# Os03g0707900, Chloroplast protein-translocon-like protein, Oryza sativa

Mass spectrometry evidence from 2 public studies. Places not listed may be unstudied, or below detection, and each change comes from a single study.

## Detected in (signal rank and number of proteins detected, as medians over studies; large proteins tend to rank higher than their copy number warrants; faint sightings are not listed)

• seed; rank 1500 of 6000 (1 study)
• leaf; rank 3400 of 7700 (2 studies, 2800 to 3900)

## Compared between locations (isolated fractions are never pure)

• seed vs leaf [Oryza sativa]: 2.2-fold higher (n=3)